Title: Eif3i, Eukaryotic translation initiation factor 3 subunit I, Cricetulus griseus [G3H945]

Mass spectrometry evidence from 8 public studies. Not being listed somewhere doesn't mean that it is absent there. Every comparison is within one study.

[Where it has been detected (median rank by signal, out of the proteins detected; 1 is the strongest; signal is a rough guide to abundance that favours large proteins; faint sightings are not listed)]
CHO cells: rank 170 of 1100 (1 study)
CHO-K1GS cells: rank 370 of 4700 (1 study)
CHO-K1 cells: rank 320 of 3000 (5 studies, 240 to 470)
V79 cells: rank 360 of 2200 (1 study)

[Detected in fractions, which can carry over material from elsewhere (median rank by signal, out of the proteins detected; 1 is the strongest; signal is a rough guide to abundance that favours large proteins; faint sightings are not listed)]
CHO cells, subcellular fractions pooled: rank 530 of 4600 (1 study)